HexCer 18:1;O2/20:3

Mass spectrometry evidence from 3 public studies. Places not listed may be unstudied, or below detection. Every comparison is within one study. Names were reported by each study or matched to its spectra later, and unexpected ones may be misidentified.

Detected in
- T3M4 cells (Homo sapiens) — 1 study
- liver (Mus musculus) — 1 study
- liver tumor (Mus musculus) — 1 study

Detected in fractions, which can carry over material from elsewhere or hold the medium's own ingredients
- SH-SY5Y cells, endolysosomes (Homo sapiens) — 1 study